== SAUSA300_0576 – Putative Pyridine nucleotide-disulphide oxidoreductase in Staphylococcus aureus ==

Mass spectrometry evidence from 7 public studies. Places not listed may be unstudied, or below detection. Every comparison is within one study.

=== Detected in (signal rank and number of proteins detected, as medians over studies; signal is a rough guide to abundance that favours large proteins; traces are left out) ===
  cultured cells | rank 910 of 1400 (6 studies, 590 to 1200)

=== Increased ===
  growth on bovine serum vs growth on BHI, in Staphylococcus aureus JE2 (MRSA) cultures grown on agar: 5× (n=5)

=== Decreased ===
  16 h vs 3 h of growth, in secreted proteins from Staphylococcus aureus USA300 LAC cultures grown in TSB: 2.7× (n=4)
  growth in milk vs growth on bovine serum, in Staphylococcus aureus JE2 (MRSA) cultures grown on agar: 6.9× (n=5)